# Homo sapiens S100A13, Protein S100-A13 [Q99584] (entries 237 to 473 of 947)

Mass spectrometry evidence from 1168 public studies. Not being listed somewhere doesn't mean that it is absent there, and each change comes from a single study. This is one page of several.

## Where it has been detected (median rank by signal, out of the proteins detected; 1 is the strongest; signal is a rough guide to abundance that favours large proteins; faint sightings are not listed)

- cerebral cortex; #890 of 4600 (4 studies, 290 to 1000)
- fibroblastic foci; #590 of 2000 (2 studies, 540 to 640)
- A549-ACE2 cells (Homo sapiens with Severe acute respiratory syndrome-related coronavirus); #1000 of 5700 (1 study)
- MDA-MB-468 cells; #990 of 5600 (5 studies, 720 to 1500)
- Capan-2 cells; #660 of 2400 (3 studies, 560 to 1200)
- breast; #870 of 4200 (4 studies, 440 to 1300)
- middle temporal gyrus; #760 of 3200 (1 study)
- 22Rv1 cells; #970 of 5200 (7 studies, 130 to 1300)
- nucleus pulposus; #390 of 830 (1 study)
- Caki-1 cells; #650 of 2300 (2 studies, 580 to 720)
- cardiac microtissue; #780 of 3300 (1 study)
- glioblastoma tumor; #760 of 3100 (1 study)
- ovarian carcinoma; #900 of 4400 (1 study)
- bronchial epithelial cells; #920 of 4600 (2 studies, 680 to 1200)
- SW620 cells; #970 of 5000 (6 studies, 620 to 1400)
- HT-29 cells; #1200 of 7100 (6 studies, 540 to 2500)
- HaCaT cells; #860 of 3900 (7 studies, 430 to 1100)
- Ishikawa cells; #1000 of 5400 (2 studies, 880 to 1100)
- QBI-293 cells; #1200 of 7000 (1 study)
- DU145 cells; #1100 of 6200 (2 studies, 300 to 1900)
- intrahepatic cholangiocarcinoma cell lines; #720 of 2700 (1 study)
- gastric cancer cell lines; #1200 of 7500 (1 study)
- glioma stem cells; #1200 of 7000 (3 studies, 940 to 1300)
- Huh7 cells; #1200 of 7300 (10 studies, middle half 770 to 1800)
- LPS141 cells; #1200 of 6600 (1 study)
- colorectal cancer organoids; #1100 of 6200 (3 studies, 760 to 2000)
- cervical squamous cell carcinoma cells; #1100 of 6300 (1 study)
- brainstem; #910 of 4000 (1 study)
- A549 cells (Homo sapiens with Severe acute respiratory syndrome coronavirus 2); #920 of 4100 (4 studies, 910 to 1300)
- Caki-2 cells; #660 of 2100 (2 studies, 630 to 690)
- head and neck squamous cell carcinoma tumor; #1400 of 9200 (1 study)
- HCT116 cells; #1100 of 5300 (33 studies, middle half 740 to 1300)
- olfactory neuroepithelial cells; #780 of 2900 (1 study)
- Hs 766T cells; #710 of 2400 (2 studies)
- sensorimotor cortex; #820 of 3200 (1 study)
- epidermal keratinocytes; #530 of 1300 (1 study)
- GAMG cells; #1200 of 7000 (2 studies, 1000 to 1400)
- LN-18 cells; #700 of 2300 (1 study)
- U2OS cells; #1200 of 6500 (14 studies, middle half 990 to 2100)
- myocardium; #790 of 2800 (1 study)
- PL45 cells; #740 of 2500 (1 study)
- MRC-5 cells (Homo sapiens with Simian adenovirus Y25 with Severe acute respiratory syndrome coronavirus 2); #1100 of 5900 (1 study)
- T47D cells; #970 of 4300 (8 studies, middle half 790 to 1500)
- uterosacral ligament; #440 of 870 (1 study)
- ReN-derived astrocytes; #720 of 2300 (1 study)
- temporal lobe; #920 of 3800 (1 study)
- tumor interstitial fluid; #710 of 2200 (1 study)
- metastatic tumor; #680 of 2100 (1 study)
- pancreatic stroma; #670 of 2000 (1 study)
- pancreatic stellate cells; #770 of 2600 (2 studies, 190 to 1300)
- bronchial epithelial cells (Homo sapiens with Severe acute respiratory syndrome-related coronavirus); #1100 of 5400 (1 study)
- skeletal muscle; #690 of 2100 (15 studies, middle half 580 to 1100)
- A549 cells; #1200 of 6200 (28 studies, middle half 830 to 1900)
- HK-2 cells (Homo sapiens with Severe acute respiratory syndrome coronavirus 2); #990 of 4300 (1 study)
- amnion; #690 of 2100 (1 study)
- ACHN cells; #880 of 3400 (1 study)
- glomerulus; #820 of 2900 (2 studies, 750 to 880)
- temporal artery; #990 of 4200 (1 study)
- NT2-D1 cells; #1100 of 4800 (1 study)
- melanoma tumor; #800 of 2700 (1 study)
- lung; #890 of 3400 (9 studies, middle half 740 to 990)
- SUIT-2 cells; #740 of 2300 (2 studies, 700 to 780)
- BJ fibroblasts; #780 of 2500 (1 study)
- premotor cortex; #950 of 3700 (1 study)
- mature scar; #590 of 1400 (1 study)
- carotid artery; #720 of 2200 (1 study)
- Hs 578T cells; #1200 of 5600 (2 studies, 1000 to 1300)
- SiHa cells (Homo sapiens with Human papillomavirus type 16); #980 of 3900 (1 study)
- hTERT RPE-1 cells; #1300 of 7100 (3 studies, 450 to 1300)
- glioblastoma; #950 of 3600 (7 studies, 170 to 1600)
- femoral artery; #950 of 3600 (1 study)
- HEK293 Flp-In cells; #1400 of 8400 (1 study)
- HEK293T cells (Homo sapiens with Severe acute respiratory syndrome coronavirus 2); #1100 of 5200 (1 study)
- bronchial epithelial cells (Homo sapiens with Severe acute respiratory syndrome coronavirus 2); #1200 of 5400 (1 study)
- MIA PaCa-2 cells; #1100 of 5200 (12 studies, middle half 840 to 1800)
- Huh7 xenograft tumor (Homo sapiens with Mus musculus); #1100 of 4400 (1 study)
- WM239A cells; #1300 of 7200 (1 study)
- patient-derived glioblastoma cells; #1000 of 4100 (1 study)
- MDA-MB-231 cells; #1000 of 4300 (34 studies, middle half 640 to 1400)
- menstrual blood-derived mesenchymal stem cells; #570 of 1300 (1 study)
- neural progenitor cells; #1300 of 6500 (4 studies, 1000 to 2100)
- skeletal muscle myotubes; #940 of 3400 (2 studies, 230 to 1700)
- lymph node perfusate; #620 of 1500 (1 study)
- limbal epithelial stem cells; #1000 of 4100 (1 study)
- skeletal muscle fibers; #810 of 2400 (4 studies, 370 to 1600)
- fibroblasts; #1400 of 6800 (5 studies, 280 to 2500)
- HCA2 fibroblasts; #730 of 2000 (1 study)
- coronary artery; #490 of 880 (1 study)
- dermal microvascular endothelial cells; #1300 of 6700 (2 studies, 1300 to 1400)
- right atrium; #1200 of 5200 (2 studies, 750 to 1600)
- BT-549 cells; #1300 of 5900 (4 studies, 580 to 1700)
- skin organoid epidermis; #1400 of 7100 (1 study)
- adipocytes; #1000 of 3700 (2 studies, 280 to 1800)
- keratinocytes; #1100 of 4200 (5 studies, 320 to 1900)
- AsPC-1 cells; #1100 of 4000 (3 studies, 670 to 1100)
- AC16 cells (Homo sapiens with Severe acute respiratory syndrome coronavirus 2); #1100 of 4400 (1 study)
- HPNE cells; #1200 of 4900 (1 study)
- mammary epithelial and breast cancer cell lines; #1100 of 4300 (1 study)
- A549 cells (Homo sapiens with Influenza A virus); #1400 of 7100 (4 studies, 350 to 2000)
- pancreatic ductal adenocarcinoma cells; #640 of 1400 (1 study)
- jejunal enteroids; #1400 of 6700 (1 study)
- osteosarcoma cells; #1400 of 7100 (1 study)
- heart left ventricle; #940 of 3100 (5 studies, 740 to 1400)
- HFFF-TERT fibroblasts (Homo sapiens with Vaccinia virus); #1400 of 6900 (2 studies, 940 to 1900)
- fibroblasts (Homo sapiens with human cytomegalovirus); #1400 of 6600 (1 study)
- HFE145 cells; #830 of 2400 (1 study)
- olfactory mucosa; #990 of 3300 (1 study)
- 1321N1 cells; #1800 of 11000 (1 study)
- PANC-1 and stellate cell co-culture; #800 of 2200 (1 study)
- Panc-1 cells; #1300 of 5600 (8 studies, middle half 980 to 1800)
- TT cells; #1500 of 8100 (1 study)
- lung tumor; #1200 of 4700 (5 studies, 490 to 3300)
- Tig120 fibroblasts; #1000 of 3500 (1 study)
- ARPE-19 cells; #1400 of 6600 (2 studies, 980 to 1800)
- iPSC-derived cardiomyocytes; #980 of 3300 (7 studies, 300 to 2500)
- neural retina; #490 of 810 (1 study)
- thyroid; #760 of 1900 (2 studies, 340 to 1200)
- urinary bladder; #1200 of 4600 (1 study)
- skin; #1000 of 3600 (8 studies, middle half 830 to 1400)
- astrocytes (Homo sapiens with Human immunodeficiency virus 1 with Severe acute respiratory syndrome coronavirus 2); #1300 of 5600 (1 study)
- meningioma; #700 of 1600 (2 studies, 580 to 810)
- BxPC-3 cells; #1000 of 3300 (3 studies, 680 to 1000)
- glomeruli; #1100 of 3800 (2 studies)
- CHME3 cells; #1100 of 3800 (1 study)
- PNT1A cells; #1300 of 5300 (1 study)
- kidney organoids; #1100 of 3800 (2 studies, 460 to 1700)
- MCF7-TR cells; #630 of 1300 (1 study)
- jejunal mucosa; #1400 of 6400 (1 study)
- pluripotent stem cells; #1300 of 5600 (1 study)
- HFFF-TERT fibroblasts; #1500 of 6900 (2 studies, 920 to 2100)
- myospheres; #900 of 2500 (1 study)
- IGROV1 cells; #1300 of 5200 (1 study)
- 2102Ep cells; #1000 of 3200 (1 study)
- pancreatic islets; #1200 of 4700 (3 studies, 730 to 4100)
- Caco-2 cells; #1300 of 4900 (6 studies, 330 to 2900)
- MEL202 R625G-DEG cells; #1600 of 7900 (1 study)
- colorectal tumor; #1200 of 4000 (5 studies, 1100 to 1800)
- exocrine pancreas; #1400 of 5800 (2 studies, 810 to 2000)
- liver metastasis; #1500 of 7000 (1 study)
- placenta; #930 of 2500 (1 study)
- HepG2 cells; #1400 of 6000 (20 studies, middle half 1100 to 2200)
- epithelial cells; #1000 of 2900 (1 study)
- NCI-H292 cells; #1400 of 6000 (1 study)
- skin-derived mast cells; #1200 of 4100 (1 study)
- colorectal adenoma; #1400 of 5200 (2 studies, 1300 to 1400)
- MDA-MB-436 cells; #760 of 1600 (1 study)
- colon; #1200 of 4300 (7 studies, 93 to 2600)
- CHLA-266 cells; #1000 of 2700 (1 study)
- iPSC-derived midbrain dopaminergic neurons; #1600 of 6800 (2 studies, 1400 to 1700)
- HT-1080 cells; #1400 of 5000 (5 studies, 520 to 2200)
- HFFF2 cells (Homo sapiens with Human betaherpesvirus 5); #1600 of 6800 (1 study)
- iPSC-derived retinal pigment epithelium; #1700 of 7600 (1 study)
- retina; #1200 of 4100 (2 studies, 920 to 1500)
- pancreatic duct-like organoids; #1400 of 5200 (2 studies, 620 to 2100)
- N/TERT keratinocytes; #1300 of 4700 (1 study)
- type 2 skeletal muscle fibers; #840 of 1900 (1 study)
- bronchoalveolar lavage fluid; #860 of 2000 (1 study)
- ileum; #1200 of 3500 (1 study)
- tonsil; #1200 of 3600 (2 studies, 1100 to 1300)
- HK-2 cells; #1300 of 4600 (2 studies, 530 to 2100)
- amygdala; #810 of 1700 (1 study)
- vertebra; #1500 of 5700 (1 study)
- occipital artery; #1300 of 4200 (1 study)
- HBEC3-KT cells; #1300 of 4600 (1 study)
- iPSC-derived cardiomyocyte differentiation culture; #1300 of 4400 (1 study)
- tumor pericytes; #1500 of 5600 (1 study)
- KM12L4a cells; #1500 of 5600 (1 study)
- nasal epithelium ALI culture; #1300 of 4300 (1 study)
- occipital cortex; #1200 of 3800 (1 study)
- gingival crevicular fluid (Homo sapiens with microbial community); #980 of 2500 (1 study)
- stratum corneum; #1200 of 3500 (1 study)
- Caco-2 cells (Homo sapiens with Severe acute respiratory syndrome coronavirus 2); #1400 of 5100 (4 studies, 680 to 2700)
- MelJuSo cells; #1400 of 5000 (2 studies, 660 to 2200)
- heart; #1000 of 2800 (5 studies, 270 to 1300)
- A549-ACE2 cells (Homo sapiens with Severe acute respiratory syndrome coronavirus 2); #1500 of 5700 (3 studies, 980 to 2500)
- breast tumor; #1200 of 3700 (6 studies, 660 to 3100)
- ocular surface; #800 of 1600 (1 study)
- prostate cancer cells; #1800 of 8400 (2 studies, 1800 to 1900)
- bile duct; #1000 of 2800 (2 studies, 600 to 1500)
- SNU-C5 cells (Homo sapiens with Escherichia coli); #1900 of 9100 (1 study)
- prostate cancer organoids; #1700 of 7100 (1 study)
- epidermis of skin equivalent; #1200 of 3700 (1 study)
- Huh7 cells (Homo sapiens with SARS coronavirus); #1600 of 6500 (1 study)
- liver spheroids; #1600 of 5900 (1 study)
- QH cells; #1200 of 3500 (1 study)
- SNU-C5 cells; #1800 of 8000 (1 study)
- nasal epithelium ALI culture (Homo sapiens with Severe acute respiratory syndrome coronavirus 2); #1300 of 4300 (1 study)
- H4 cells; #1500 of 5100 (1 study)
- diffuse intrinsic pontine glioma cells; #1300 of 3800 (1 study)
- carotid atherosclerotic plaque; #1100 of 3000 (2 studies, 640 to 1600)
- WPMY-1 cells; #1100 of 3100 (1 study)
- fibroblasts (Homo sapiens with Human betaherpesvirus 5); #1700 of 6900 (1 study)
- U251 cells; #1500 of 5400 (3 studies, 1000 to 1500)
- olfactory bulb; #1200 of 3000 (2 studies, 920 to 1400)
- C3A cells; #1200 of 3400 (1 study)
- A549-ACE2 cells; #1600 of 5700 (3 studies, 870 to 2600)
- HEK293 cells; #1600 of 6100 (41 studies, middle half 1100 to 2000)
- DLD-1 cells; #1400 of 4600 (7 studies, 1200 to 2600)
- bladder cancer cell lines; #1500 of 4900 (1 study)
- SK-MEL-239 cells; #1400 of 4700 (1 study)
- A431/CCKBR cells; #1300 of 3500 (1 study)
- cardiac fibroblasts; #1200 of 3200 (2 studies, 760 to 1700)
- BT-20 cells; #1700 of 6000 (2 studies, 700 to 2600)
- nasal mucosa; #1400 of 4000 (1 study)
- RERF-LC-KJ cells; #1200 of 3300 (1 study)
- pancreas; #1400 of 4500 (5 studies, 1300 to 2600)
- trigeminal ganglion; #1000 of 2300 (1 study)
- cerebellum; #1300 of 3700 (5 studies, 870 to 1900)
- endothelial cells; #1400 of 4300 (1 study)
- duodenum; #840 of 1500 (1 study)
- H1944 cells; #1100 of 2700 (1 study)
- HEK293A cells; #1400 of 4400 (1 study)
- exocrine pancreas parenchyma; #1100 of 2500 (1 study)
- meninges; #1200 of 3100 (1 study)
- 786-O cells; #1000 of 2200 (1 study)
- HEK293T cells; #1600 of 5400 (38 studies, middle half 1200 to 2300)
- ERα-CALUX cells; #1500 of 4700 (1 study)
- iPSC-derived cardiac cells; #1800 of 6800 (1 study)
- Ewing sarcoma xenograft tumors (Homo sapiens with Mus musculus); #1700 of 5600 (1 study)
- LM3 cells; #1600 of 5300 (1 study)
- cortical organoids; #1600 of 4900 (3 studies, 720 to 3800)
- LS180 cells; #2300 of 11000 (1 study)
- Flp-In 293 cells; #2000 of 7700 (1 study)
- DAOY cells; #1700 of 5900 (2 studies, 900 to 2500)
- OVCAR-8 cells; #1800 of 6300 (2 studies, 430 to 3100)
- high-grade glioma; #1300 of 3500 (2 studies, 1100 to 1500)
- lung alveoli; #930 of 1700 (1 study)
- pheochromocytoma cells; #1400 of 3600 (1 study)
- EGI-1 cells; #1700 of 5800 (1 study)
- 1BR3-hTERT cells; #1900 of 7400 (1 study)
- left atrial appendage; #1100 of 2200 (1 study)
- stem cell-derived cardiomyocyte aggregates; #1400 of 4000 (1 study)
- iPSC-derived podocytes; #1300 of 3400 (1 study)
- 1411H cells; #1000 of 2100 (1 study)
- esophagus; #1800 of 5800 (3 studies, 1700 to 2500)
- trophectoderm stem cells; #1300 of 3000 (1 study)
- A-498 cells; #1700 of 5300 (2 studies, 1000 to 2400)